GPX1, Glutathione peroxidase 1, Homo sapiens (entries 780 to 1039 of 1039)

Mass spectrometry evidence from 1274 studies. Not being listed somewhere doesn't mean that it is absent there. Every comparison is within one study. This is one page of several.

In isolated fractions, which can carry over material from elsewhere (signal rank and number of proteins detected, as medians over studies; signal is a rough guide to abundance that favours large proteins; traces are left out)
• angular gyrus, Sarkosyl-soluble fraction — #670 of 4000 (1 study)
• iPSC-derived cortical neurons, insoluble fraction — #610 of 3200 (1 study)
• MDS-L cells, nucleus — #530 of 2400 (1 study)
• white matter, extracellular vesicles — #680 of 3500 (1 study)
• foreskin fibroblasts, cytoplasm — #880 of 5900 (1 study)
• platelets, secretome — #510 of 1900 (1 study)
• HEK293F cells, microsomes — #700 of 3500 (1 study)
• retina, lysis buffer extract — #820 of 4400 (1 study)
• HEK293F cells, cytosol — #690 of 2900 (1 study)
• angular gyrus, sarkosyl-insoluble fraction — #1200 of 7500 (1 study)
• IMR-90 cells, soluble fraction — #1200 of 7100 (1 study)
• HEK293T cells, mitochondria — #780 of 2700 (2 studies, 750 to 800)
• retina, RIPA buffer extract — #1000 of 4600 (1 study)
• bronchial epithelial cells, mucus — #1100 of 4000 (1 study)
• HEK293 cells, mitochondria — #1300 of 4800 (4 studies, 430 to 1900)
• HEK293 cells, nucleoplasm — #1200 of 4000 (1 study)
• neuroblastoma xenograft, plasma membrane — #1200 of 4300 (1 study)
• spinal cord, synaptoneurosomes — #1400 of 5500 (1 study)

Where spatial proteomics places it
• mitochondrion — Flp-In 293 cells, MRC-5 cells, U2OS cells, HEK293 cells, A549 cells

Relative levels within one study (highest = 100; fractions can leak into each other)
• skin cancer cell lines 100, haematopoietic and lymphoid cancer cell lines 99, thyroid cancer cells 95, prostate cancer cell lines 94, down to liver cancer cell lines 37
• ABC-1 cells 100, RERF-LC-KJ cells 33
• HCC70 cells 100, HCC1954 cells 60, HCC1937 cells 52, BT-549 cells 33, down to SK-BR-3 cells 16
• HCC1143 cells 100, SUM149PT cells 81, BT-20 cells 70, MDA-MB-157 cells 61, down to T47D cells 21
• HCC1937 cells 100, MDA-MB-468 cells 71, MDA-MB-453 cells 62, HCC1599 cells 49, down to SUM185PE cells 22
• SQ20B cells 100, SCC61 cells 64, JSQ-3 cells 21
• Kupffer cells 100, liver sinusoidal endothelial cells 27, hepatocytes 23, hepatic stellate cells 10
• foreskin fibroblasts 100, induced pluripotent stem cells 54, embryoid bodies 43
• induced pluripotent stem cells 100, HT-29 cells 51, RKO cells 41
• ECRF24 cells 100, Caki-2 cells 72, A-498 cells 45, Caki-1 cells 22
• SEM cells cell surface 100, BV-173 cells cell surface 95, TOM-1 cells cell surface 94, BEL-1 cells cell surface 51, down to RS4;11 cells cell surface 35
• MM1 cells 100, MM6 cells 60, ME-1 cells 59, Mono-Mac-6 cells 59, down to KG-1 cells 3
• COG-LL-394h cells 100, Kasumi-10 cells 81, COG-LL-355h cells 68, MHH-CALL-4 cells 43, down to MOLT-3 cells 4
• TT cells 100, SU.86.86 cells 19, COR-L24 cells 3, KYSE-270 cells 1
• HUVEC 100, iPSC-derived endothelial cells 64, induced pluripotent stem cells 24
• SK-N-AS cells 100, HEK293T cells 60, CAL-33 cells 44, Jurkat cells 8
• adipocytes 100, white adipose tissue 70, stromal vascular fraction 29
• SNU-182 cells 100, SNU-387 cells 62, Huh7 cells 39, HepG2 cells 37, down to HLF cells 7
• LPS141 cells 100, NCI-H1975 cells 54, SK-MEL-2 cells 47, SK-MEL-147 cells 33, down to NCI-H2030 cells 16
• HPAC cells 100, SW1990 cells 86, AsPC-1 cells 23, Panc 10.05 cells 14, down to MIA PaCa-2 cells 8
• SNU-182 cells 100, SNU-387 cells 61, Huh7 cells 39, HepG2 cells 37, down to HLF cells 7
• GIN28 cells membranes 100, astrocytes membranes 87, GIN31 cells membranes 71, GIN8 cells membranes 48
• pancreatic stellate cells 100, PANC-1 and stellate cell co-culture 40
• KURAMOCHI cells 100, SK-OV-3 cells 88, OVSAHO cells 80, CaOV3 cells 56, down to A2780 cells 7
• red blood cells 100, reticulocytes 51, bone marrow reticulocytes 31
• fractions of neural stem cells: cytosol 100, whole 81, nucleus 19
• MCF-12F cells mitochondria 100, MDA-MB-231 cells mitochondria 31, T47D cells mitochondria 26
• NOMO-1 cells 100, MOLM-16 cells 31, K562 cells 6
• MCF10A cells 100, BT-549 cells 21, MDA-MB-231 cells 10
• fractions of MDA-MB-231 cells: motile vesicles 100, blebbisomes 37, small extracellular vesicles 22, large extracellular vesicles 7

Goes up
• 6 Gy irradiation (48 h) vs untreated, in PBRM1 knockout cells — human 1BR3-hTERT immortalized fibroblasts — 1.5× (n=2)
• CR-1-31-B (10 nM, 36 h) vs DMSO — BRAF-inhibitor-resistant human A375R melanoma cells selected with PLX4032 — 1.6× (n=4)
• actinomycin D + nutlin-3a vs untreated — human A549 lung carcinoma cells (lysate) — 44× (n=3)
• bleomycin (60 ug/mL, 72 h) vs DMSO control — human A549 lung adenocarcinoma cells — 1.7× (n=5)
• doxycycline-induced EWSR1-FLI1 knockdown vs untreated — human A673 Ewing sarcoma cells with doxycycline-inducible EWSR1-FLI1 shRNA — 2.5× (n=3)
• 24 h after induction vs uninduced, both DMSO vehicle — chromatin fraction of human BLaER1 cells — 1.8× (n=3)
• COVID-19 patients vs healthy controls — high-abundance-protein-depleted serum from adult humans — 1.4× (n=7)
• hESC-macrophage engraftment vs no macrophages, day 3 — engineered cardiac microtissues from human embryonic stem cell-derived cardiomyocytes and fibroblasts — 2.4× (n=7)
• hESC-macrophage engraftment vs no macrophages, day 14 — engineered cardiac microtissues from human embryonic stem cell-derived cardiomyocytes and fibroblasts — 1.6× (n=9)
• TWS119 (7 µmol/L) vs DMSO — chronically stimulated human primary CD8+ T cells expanded in culture — 1.8× (n=3)
• inflamed Crohn's disease vs non-IBD control — colon mucosa from surgical resections of humans — 1.7× (n=8)
• neurons vs neural progenitor cells — cortical neurons differentiated from human induced pluripotent stem cells vs neural progenitor cells differentiated from human induced pluripotent stem cells — 1.6× (n=6)
• Plasmax vs DMEM culture medium — human CRL-1620 brain cancer cells — quantified only in Plasmax (n=3)
• Torin vs DMSO — cultured human cells (FamC set) — 1.6× (n=4)
• Torin vs DMSO — cultured human cells (FamB set) — 1.5× (n=4)
• 90 days of differentiation vs undifferentiated stem cells — human neocortex-derived neuroepithelial stem cell cultures — 2× (n=3)
• Barrett's esophagus vs normal esophagus — esophageal biopsies from humans — 1.9× (n=5)
• doxycycline-induced EWSR1-ERG knockdown vs untreated — human EW-3 Ewing sarcoma cells with doxycycline-inducible EWSR1-ERG shRNA — 1.6× (n=3)
• AANL-SeNPs vs untreated — human H157 lung cancer cells — 2.3× (n=2)
• gefitinib-resistant HCC827/GR vs parental HCC827 — human HCC827 lung adenocarcinoma cells — 2× (n=3)
• CSC-enriched spheroids in serum-free 3D culture vs adherent parental cells in serum-containing medium — human HCT116 colorectal cancer cells — 43× (n=3)
• MRPS27 knockout vs wild type — human HEK293 cells — 2.2× (n=4)
• YME1L siRNA vs control siRNA, in wild type — mitochondria isolated from human HEK293 cells — 1.7× (n=3)
• MFN2 knockout vs wild type — human HEK293 cells — 1.6× (n=5)
• COX6B1 knockout vs wild type — human HEK293 cells — 2× (n=3)
• ATP5F1B knockout vs wild type — human HEK293 cells — 1.8× (n=3)
• SDHA knockout vs control — human HEK293 cells — 1.9× (n=3)
• hypoxia (1% O2, 1 week) vs normoxia (21% O2) — human HEK293 wild-type cells — 3× (n=3)
• chronic heat stress 39 °C for 1 day vs 37 °C, wild type — human HEK293T cells — 4.2× (n=3)
• chronic heat stress 39 °C for 1 day vs 37 °C, Hsp90α knockout — human HEK293T cells — 3.1× (n=3)
• chronic heat stress 39 °C for 1 day vs 37 °C, Hsp90β knockout — human HEK293T cells — 1.5× (n=3)
• DMAC1 knockout vs wild type — human HEK293T cells — 2.2× (n=3)
• NDUFA8 knockout vs wild type — human HEK293T cells — 2.1× (n=3)
• NDUFAF1 knockout vs wild type — human HEK293T cells — 1.9× (n=3)
• NDUFAF4 knockout vs wild type — human HEK293T cells — 2.2× (n=3); this study has 2 more such comparisons
• 10-fold excess cysteine vs complete medium (24 h) — human HEK293T cells — 3.4× (n=4)
• MG132 vs DMSO in cysteine-free medium — human HEK293T cells — 2× (n=4)
• day 12 of HC3X differentiation vs day 0 undifferentiated — human induced pluripotent stem cells undergoing hepatogenic differentiation — 1.5× (n=4)
• serum-free substitute vs fetal bovine serum at seeding, 1 week culture — 3D spheroids of primary human hepatocytes — 2.7× (n=4)
• serum-free substitute vs fetal bovine serum at seeding, 2 weeks culture — 3D spheroids of primary human hepatocytes — 2.4× (n=4)
• serum-free substitute vs fetal bovine serum at seeding, 3 weeks culture — 3D spheroids of primary human hepatocytes — 2× (n=4)
• sodium butyrate (0.5 mM, 5 days) vs undifferentiated — human HL-60 clone 15 cells — 1.7× (n=4)
• sodium butyrate plus IL-5 (5 days) vs undifferentiated — human HL-60 clone 15 cells — 1.7× (n=4)
• narciclasine (24 h) vs DMSO — human HMC3 microglial cells — 1.7× (n=3)
• Torin2 (24 h) vs DMSO — human HMC3 microglial cells — 1.7× (n=3)
• miR-940 overexpression vs control pre-miR transfection — human HT-1080 fibrosarcoma cells — 2.1× (n=4)
• PHD2 and GSTP1 double knockout vs control — human HT29 colorectal cancer cells — 3.9× (n=3)
• Zika virus infection vs mock, in empty-vector control cells — human Huh7.5 hepatoma cells transduced with lentivirus — 1.8× (n=4)
• dengue virus 2 infection vs mock, in empty-vector control cells — human Huh7.5 hepatoma cells transduced with lentivirus — 1.7× (n=5)
• day 7 vs day 0 of differentiation — human imBMEP-A immortalized bone marrow erythroid progenitor cells — 2.8× (n=8)
• replicative senescent vs proliferative — NP-40-insoluble fraction of human IMR90 lung fibroblasts — 2.1× (n=4)
• replicative senescent vs proliferative, both ATP-supplemented — NP-40-insoluble fraction of human IMR90 lung fibroblasts — 1.8× (n=4)
• Inflachromene (5 days) vs untreated — proliferative early-passage human IMR90 lung fibroblasts — 3.8× (n=3)
• DMAG-17 (3 days) vs untreated — proliferative early-passage human IMR90 lung fibroblasts — 1.7× (n=3)
• day 7 of neuronal induction vs undifferentiated iPSCs — human iPSC-derived cells carrying doxycycline-inducible NGN2, cultured feeder-free — 1.6× (n=3)
• day 14 of neuronal induction vs undifferentiated iPSCs — human iPSC-derived cells carrying doxycycline-inducible NGN2, cultured feeder-free — 1.7× (n=3)
• aneurysm tissue without thrombus vs control aorta — infrarenal abdominal aorta tissue from human adults — 2.1× (n=5)
• day 60 vs day 5 of maturation, wild type — human iPSC-derived cardiomyocytes — 10× (n=3)
• day 60 vs day 5 of maturation, cTnC D65A mutant — human iPSC-derived cardiomyocytes — 3.3× (n=3)
• iPSC-derived endothelial cells (day 21) vs undifferentiated iPSCs — human iPSC-derived endothelial cells vs human induced pluripotent stem cells — 2.7× (n=3)
• day 5 vs day 0 of doxycycline-induced NGN3 differentiation — human NGN3-inducible iPSC-derived neurons (NGN3m line) differentiated in culture — 1.5× (n=3)
• day 17 of differentiation vs day 0 iPSCs — human Ff-I01 iPSCs differentiated into hepatocyte-like cells in 2D culture — 2.2× (n=2)
• day 21 of differentiation vs day 0 iPSCs — human Ff-I01 iPSCs differentiated into hepatocyte-like cells in 2D culture — 1.7× (n=3)
• imatinib-resistant ImR vs parental K562, both drug-free — human K562 chronic myeloid leukemia cells and their imatinib-resistant derivative ImR — 6.3× (n=4)
• chromophobe renal cell carcinoma tumour vs adjacent healthy kidney tissue — adjacent non-tumour kidney tissue from patients with chromophobe renal cell carcinoma — 2× (n=10)
• apalutamide-resistant vs parental — human LNCaP prostate cancer cells grown as 3D organoids in matrix — 2.7× (n=4)
• compound T (48 h) vs DMSO — human LNCaP cells — 1.7× (n=3)
• palbociclib (7 days) vs DMSO, serum-free medium for the last 24 h — human MDA-MB-231 breast cancer cells — 1.9× (n=3)
• Plasmax vs DMEM culture medium — human MDA-MB-231BR breast cancer cells — quantified only in Plasmax (n=3)
• talazoparib (50 nM, 48 h) vs DMSO — human MEL202 uveal melanoma cells with SF3B1 R625G mutation — 1.3× (n=3)
• E14 (1 µM, 18 h) vs DMSO — human MM.1S multiple myeloma cells — 2× (n=4)
• PMA (96 h) vs untreated — human MO3.13 oligodendroglial cell line — 1.6× (n=3)
• PMA vs untreated — human MO3.13 oligodendroglial cell line — 1.6× (n=3)
• 100 nM crenolanib vs DMSO control — human MOLM-14 acute myeloid leukemia cells — 1.6× (n=3)
• crenolanib plus HPI-1 combination vs DMSO control — human MOLM-14 acute myeloid leukemia cells — 1.4× (n=3)
• ALKAL2 with lorlatinib vs ALKAL2 alone, 24 h — human NB1 neuroblastoma cells — 1.5× (n=2)
• CDS2 knockout vs control sgRNA — human NCI-H2030 lung cancer cells — 1.5× (n=4)
• doxycycline-induced CDS2 knockout vs DMSO vehicle — human OMM2.5 uveal melanoma cells expressing Cas9 with a doxycycline-inducible CDS2 sgRNA — 1.5× (n=3)
• acinar cell carcinoma vs normal — formalin-fixed paraffin-embedded pancreas tissue from people — 1.7× (n=9)
• pancreatoblastoma vs normal — formalin-fixed paraffin-embedded pancreas tissue from people — 2.1× (n=9)
• pancreatic ductal adenocarcinoma vs normal — formalin-fixed paraffin-embedded pancreas tissue from people — 2.7× (n=9)
• erythrocytes vs circulating reticulocytes — human erythrocytes isolated from peripheral blood vs human circulating reticulocytes isolated from peripheral blood — 2× (n=4)
• day 18 vs day 0 of neuronal induction, 2D culture — human ReNcell neural stem cells differentiated into neurons — 1.5× (n=2)
• day 8 vs day 0 of neuronal induction, 3D culture — human ReNcell neural stem cells differentiated into neurons — 1.3× (n=2)
• day 18 vs day 0 of neuronal induction, 3D culture — human ReNcell neural stem cells differentiated into neurons — 1.8× (n=2)
• 10 µM TBBPA vs DMSO (8 days) — in vitro differentiated human SGBS adipocytes — 1.5× (n=4)
• retinoic acid (7 days) vs vehicle — human SH-SY5Y neuroblastoma cells — quantified only in RA 7 d (n=3)
• differentiated vs undifferentiated, wild type — human SH-SY5Y neuroblastoma cells — 2× (n=3)
• FT671 vs DMSO, undifferentiated — human SH-SY5Y neuroblastoma cells — 2.1× (n=3)
• 3D culture vs 2D culture — human SK-HEP-1 hepatocellular carcinoma cells — 1.6× (n=4)
• postoperative leakage vs no leakage, day 1 after surgery — postoperative abdominal drain fluid from patients after pancreatic surgery — 1.6× (n=14)
• hypoxia vs normoxia, both at pH 7.4 — human SW1222 colorectal cancer cells — 1.7× (n=3)
• TNF plus cycloheximide (4 h) vs before treatment — culture supernatant of human THP-1 cells — 1.6× (n=4)
• PMA-differentiated M0 macrophages vs undifferentiated THP-1 monocytes — PMA-differentiated human THP-1 macrophages vs human THP-1 cells — 1.6× (n=3)
• Nutlin-3a (24 h) vs DMSO, in parental cells — human U2OS osteosarcoma cells — 1.6× (n=10)
• H2O2 (5 min) vs untreated — chromatin fraction of human U2OS cells — 2× (n=4)
• H2O2 (20 min) vs untreated — chromatin fraction of human U2OS cells — 2.4× (n=4)
• H2O2 (60 min) vs untreated — chromatin fraction of human U2OS cells — 3× (n=4)
• DON vs untreated — human U937 promonocytic cells — 1.8× (n=3)
• DON plus prostratin vs untreated — human U937 promonocytic cells — 2× (n=3)
• reconditioning with whole blood vs decellularized — tissue-engineered human veins — 5× (n=15)
• TA shRNA knockdown vs wild type (10 days) — human WaGa Merkel cell carcinoma cells — 3.5× (n=3)
• etoposide-resistant WERI-ETOR vs parental WERI-RB1 — human WERI-RB1 retinoblastoma cells — 1.6× (n=5)

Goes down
• long-term zinc treatment vs untreated — human 22Rv1 prostate cancer cells — 5.9× (n=3)
• 22Rv1 prostate cancer cells vs benign RWPE-1 cells, both in MEM — human 22Rv1 prostate cancer cells vs human RWPE-1 benign prostate epithelial cells — 3.4× (n=3)
• dBET6-resistant vs parental — human A1847 ovarian cancer cells — 1.9× (n=4)
• auranofin vs untreated control — human A375 melanoma cells — 3.1× (n=3)
• EBV infection (2 days) vs uninfected — primary B cells isolated from human peripheral blood and cultured — 2× (n=3)
• EBV infection (4 days) vs uninfected — primary B cells isolated from human peripheral blood and cultured — 2.9× (n=3)
• EBV infection (7 days) vs uninfected — primary B cells isolated from human peripheral blood and cultured — 2.7× (n=3)
• EBV infection (14 days) vs uninfected — primary B cells isolated from human peripheral blood and cultured — 2.6× (n=3)
• EBV infection (28 days) vs uninfected — primary B cells isolated from human peripheral blood and cultured — 2.4× (n=3)
• BT-549 triple-negative breast cancer cells vs non-tumorigenic MCF-10A cells — human BT-549 breast cancer cells vs human MCF-10A breast epithelial cells — 4.8× (n=9)
• ERRα shRNA knockdown vs control shRNA — human Caki-1 clear cell renal carcinoma cells — 2× (n=3)
• 96 h after BCR stimulation vs before stimulation — primary chronic lymphocytic leukemia B cells from peripheral blood of patients, cultured ex vivo — 2.3× (n=6)
• PCM554 vs control — human colon cancer epithelial cells in culture — 1.8× (n=3)
• cortical organoids (BrainPhys medium) vs undifferentiated iPSCs — 10-week cortical organoids differentiated from human induced pluripotent stem cells vs human induced pluripotent stem cells (UCLiOO017-A-1 line) — 2.1× (n=3)
• covalent PIN1 inhibitor CL41 vs DMSO — cultured human cells — 1.7× (n=2)
• covalent PIN1 inhibitor CL71 vs DMSO — cultured human cells — 2× (n=2)
• covalent PIN1 inhibitor CL74 vs DMSO — cultured human cells — 2× (n=2)
• chloroquine vs untreated — human Hap1 cells — 1.6× (n=2)
• Melissa officinalis extract (375 µg/ml, 48 h) vs vehicle control — human HCT116 colorectal carcinoma cells — 1.4× (n=3)
• BRG1 knockout after 8 months vs early time point — human HCT116 colorectal cancer cells — 2.5× (n=2)
• auranofin vs untreated control — human HCT116 colorectal carcinoma cells — quantified only in control (n=3)
• SMARCA4 knockdown vs control — human HDMB03 Group 3 medulloblastoma cells — 2.2× (n=4)
• GTPBP8 knockout vs wild type — mitochondria isolated from human HEK293 cells — 1.6× (n=3)
• day 11 vs day 7 of culture — human hematopoietic stem cells cultured ex vivo — 8.5× (n=4)
• PRMT6 knockout vs wild type — human HepG2 cells — 1.9× (n=3)
• HCMV infection (72 h) vs mock, in wild-type cells — human HFF-1 foreskin fibroblasts — 1.6× (n=4)
• HCMV infection (72 h) vs mock, in ZAP knockout cells — human HFF-1 foreskin fibroblasts — 1.5× (n=4)
• RSL3 vs vehicle (DMSO) — human HT-1080 fibrosarcoma cells — 1.4× (n=3)
• PSTK knockout vs wild type, both treated with BSO — human HT-1080 cells — quantified only in wild type + BSO (n=5)
• serum starvation (0.01% FBS, 1 day) vs complete medium — proliferative early-passage human IMR90 lung fibroblasts — 3× (n=3)
• chronic BRAF-inhibitor resistant vs parental, both DMSO-treated — human K029A melanoma cells — 2× (n=3)
• hepatocellular carcinoma tumor vs adjacent non-tumor tissue — liver tissue from patients with hepatocellular carcinoma — 1.9× (n=124)
• hepatocellular carcinoma vs intrahepatic cholangiocarcinoma on normal liver — fresh-frozen tumour tissue from patients with liver or bile duct cancers — 2.3× (n=6)
• hepatocellular carcinoma tumor vs matched adjacent non-tumor tissue — liver tissue of hepatocellular carcinoma patients — 1.8× (n=8)
• LNCaP prostate cancer cells vs benign RWPE-1 cells, both in MEM — human LNCaP prostate cancer cells vs human RWPE-1 benign prostate epithelial cells — 1.9× (n=3)
• squamous cell carcinoma vs adenocarcinoma — primary non-small cell lung tumours from patients — 1.6× (n=24)
• CX-5461 (18 h) vs untreated — human MDA-MB-231 breast cancer cells — 1.6× (n=5)
• MDA-MB-231 triple-negative breast cancer cells vs non-tumorigenic MCF-10A cells — human MDA-MB-231 breast cancer cells vs human MCF-10A breast epithelial cells — 9.5× (n=9)
• wild-type FLI1 overexpression vs empty vector — human MEG-01 megakaryoblastic cells — 4.5× (n=4)
• IGF1 supplementation vs none, day 3 of differentiation — primary human myotubes differentiated in culture from skeletal muscle myoblasts in serum-free medium — 1.5× (n=4)
• day 10 vs day 1 of differentiation, without IGF1 — primary human myotubes differentiated in culture from skeletal muscle myoblasts in serum-free medium — 1.6× (n=4)
• day 10 vs day 1 of differentiation, with IGF1 — primary human myotubes differentiated in culture from skeletal muscle myoblasts in serum-free medium — 1.9× (n=4)
• EZH2 inhibitor vs DMSO — human OCI-Ly18 diffuse large B cell lymphoma cells — 1.6× (n=4)
• radioresistant OE33R vs parental radiosensitive OE33P — human OE33 oesophageal adenocarcinoma cells — 2.1× (n=4)
• RMC-7977 (168 h) vs DMSO — human PANC-1 pancreatic cancer cells — 1.6× (n=3)
• sotorasib (3 days) vs DMSO — human pancreatic ductal adenocarcinoma cells — 1.6× (n=3)
• sotorasib (5 days) vs DMSO — human pancreatic ductal adenocarcinoma cells — 2.6× (n=3)
• PC3 prostate cancer cells vs benign RWPE-1 cells, both in MEM — human PC3 prostate cancer cells vs human RWPE-1 benign prostate epithelial cells — 5× (n=3)
• signet ring carcinoma cells vs non-cancerous epithelial cells — laser-microdissected cells from formalin-fixed prostate tissue of a patient with signet ring cell carcinoma — 1.6× (n=3)
• 48 h after enzymatic dissociation vs undissociated monolayer — human induced pluripotent stem cell-derived retinal pigment epithelium monolayers — 1.3× (n=3)
• palbociclib alone (enlarged) vs palbociclib plus Torin1 for 6 days — human RPE1 cells arrested in G1 with palbociclib — 2× (n=3)
• enlarged cells vs contact-inhibited cells, both in palbociclib for 6 days — human RPE1 cells arrested in G1 with palbociclib — 1.6× (n=3)
• retinoic acid in 3% FBS for 6 days vs undifferentiated — human SH-SY5Y neuroblastoma cells — 1.6× (n=3)
• retinoic acid then retinoic acid plus TPA in 3% FBS for 6 days vs undifferentiated — human SH-SY5Y neuroblastoma cells — 2.7× (n=3)
• 3% FBS vs 10% FBS, both with retinoic acid for 6 days — human SH-SY5Y neuroblastoma cells — 2.1× (n=3)
• differentiation for 10 days vs undifferentiated, wild type — human SH-SY5Y neuroblastoma cells — 4× (n=3)
• MPP8 knockout vs non-targeting control — human SK-N-BE2 neuroblastoma cells expressing Cas9 — 1.8× (n=3)
• 500 nM decitabine vs untreated — human SKOV3-IP1 ovarian cancer cells — 1.8× (n=3)
• periprosthetic joint infection vs non-infectious arthroplasty failure — sonicate fluid from arthroplasty components removed at revision surgery from people — 1.6× (n=24)
• MZ1-resistant vs parental — human SUM159 breast cancer cells — 2.7× (n=4)

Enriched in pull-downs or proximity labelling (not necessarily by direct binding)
• FLAG-PLIN5 pull-down vs FLAG-β-Gal pull-down — anti-FLAG pull-downs from human AC16 cardiomyocytes — 3.9× (n=3)
• FLAG-PLIN5(Δ461-463) pull-down vs FLAG-β-Gal pull-down — anti-FLAG pull-downs from human AC16 cardiomyocytes — 2.1× (n=3)
• nanoparticle set A enrichment vs no nanoparticles — human cerebrospinal fluid peptides in the flow-through of mixed-mode anion exchange glycopeptide enrichment — 14× (n=2)
• nanoparticle set B enrichment vs no nanoparticles — human cerebrospinal fluid peptides in the flow-through of mixed-mode anion exchange glycopeptide enrichment — 13× (n=2)
• MTS-APEX2 labelling pull-down vs negative control — streptavidin pull-downs of biotin-labelled proteins from human HEK293 cells expressing mitochondrial matrix-targeted APEX2 — 32× (n=3)
• alkyne probe ABP865 pull-down vs DMSO — streptavidin pull-downs of probe-labelled HEK293 cell lysate — quantified only in Probe ABP865 (n=3)
• NDUFAB1-FLAG pull-down vs wild-type control pull-down — anti-FLAG pull-downs from human HEK293T cells — 3.3× (n=3)
• Af1521 beads vs empty beads, with macrodomain 1 mutant PARP14 expressed — Af1521 macrodomain pull-downs from human HEK293T cells expressing YFP-PARP14 vs empty control-bead pull-downs from human HEK293T cells expressing YFP-PARP14 — 2.2× (n=5, technical repeats)
• Flag-p62 pull-down vs empty vector pull-down — anti-Flag pull-downs from human HEK293T cells — 87× (n=3)
• NUDT5 Y74F-3xFlag pull-down vs untagged control pull-down — anti-FLAG pull-downs from human HEK293T cells — 2.2× (n=3, technical repeats)
• anti-BOLL pull-down vs IgG control pull-down — immunoprecipitates from oocyte-like cells differentiated from human H9 embryonic stem cells with BMP4 and BOLL overexpression — 3× (n=2)
• endocytosed biotinylated capture vs control capture, hypoxia — streptavidin pull-downs from patient-derived glioblastoma culture U3017MG — quantified only in Endocytosed hypoxia (n=3)
• NS2A BioID vs negative control — BioID proximity-labelled proteins from human T-REx HEK293 cells — 6.7× (n=3)
• GFP-VPS4a pull-down vs GFP control pull-down — anti-GFP pull-downs from human U2OS cells — quantified only in VPS4a bait (n=3)

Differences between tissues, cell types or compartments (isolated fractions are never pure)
• primary adipocytes vs stromal vascular fraction — Homo sapiens — 3× higher (n=7)
• blood outgrowth endothelial cells vs umbilical vein endothelial cells, both untreated — Homo sapiens — 1.5× higher (n=3)
• density fraction 4 (endo-lysosomal-enriched EVs) vs fraction 1 (plasma membrane-enriched EVs) — extracellular vesicles isolated by density gradient from postmortem brain tissue of individuals with Alzheimer's disease — 1.6× lower (n=8)
• immune-enriched vs tumor-enriched cellular neighborhood — archival FFPE triple-negative breast cancer tissue, laser-microdissected cellular neighborhoods — 6.4× higher (n=4)
• nucleus vs cytosol, resting cells — Homo sapiens CD4+ T cells — 2.5× lower (n=3)
• CD8+ T cells vs B cells — Homo sapiens — 2.6× lower (n=4)
• isolated cerebral vessels vs bulk cortical tissue — cortical brain tissue of healthy adult humans — 1.8× lower (n=4)
• exomeres vs extracellular vesicle pellet, 2D culture — conditioned medium of human DiFi colorectal cancer cells — 7× lower (n=3)
• supermeres vs extracellular vesicle pellet, 2D culture — conditioned medium of human DiFi colorectal cancer cells — quantified only in EV pellet 2D (n=3)
• exomeres vs extracellular vesicle pellet, 3D culture — conditioned medium of human DiFi colorectal cancer cells — quantified only in EV pellet 3D (n=3)
• supermeres vs extracellular vesicle pellet, 3D culture — conditioned medium of human DiFi colorectal cancer cells — quantified only in EV pellet 3D (n=3)
• fibroblasts vs embryonic stem cells — Homo sapiens — 1.5× higher (n=3)
• fibroblasts vs iPSCs — Homo sapiens — 1.9× higher (n=3)
• foreskin fibroblasts vs H9 embryonic stem cells — Homo sapiens — 1.6× higher (n=3)
• foreskin fibroblasts vs HS980 embryonic stem cells — Homo sapiens — 1.6× higher (n=3)
• nuclear vs cytoplasmic fraction, mock-infected — Homo sapiens foreskin fibroblasts — 3.5× lower (n=3)
• HCT116 vs HCT15 cells, both with BSA vehicle — Homo sapiens — 2.8× higher (n=6)
• nuclear fraction vs cytoplasmic fraction — Homo sapiens HEK293F cells — 8.8× lower (n=4)
• HepG2 cells vs PH5CH hepatocytes — Homo sapiens — 2.3× higher (n=3)
• HT-29 cells vs iPSCs — Homo sapiens — 1.9× lower (n=3)
• HUVECs vs iPSCs — Homo sapiens — 4.1× higher (n=3)
• hiPS cells vs HEK293 cells, both carrying inducible KRAB-dCas9 — Homo sapiens — 14× higher (n=3)
• KURAMOCHI vs CAOV3 cells — Homo sapiens — 1.6× higher (n=6)
• MCF-7 vs HEK293 cells — Homo sapiens — 24× lower (n=3)
• MoVes vs small EVs — extracellular vesicles from human MDA-MB-231 breast cancer cells — 4.8× higher (n=3)
• monocytes vs CD8+ T cells — Homo sapiens — 5.2× higher (n=4)
• nucleus vs whole cell input — human neural stem cells — 3.8× lower (n=4)
• nucleus vs cytosol — human neural stem cells — 4.7× lower (n=4)
• hSYN1::dTomato+ neurons vs SOX2::EGFP+ progenitors at day 120 — Homo sapiens — 1.3× higher (n=3)
• RKO cells vs iPSCs — Homo sapiens — 2.4× lower (n=3)
• skull vs pelvis — Homo sapiens — 1.5× higher (n=15)
• fibroblast-like synoviocytes vs mesenchymal stromal cells — Homo sapiens — 1.8× lower (n=5)
• whole adipose tissue vs stromal vascular fraction — Homo sapiens — 2.2× higher (n=7)

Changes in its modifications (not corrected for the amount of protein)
• S153 phosphorylation (P07203): 10% serum (10 min) vs untreated — human cardiac myocytes (HCM) in culture — 1.8× lower (n=4)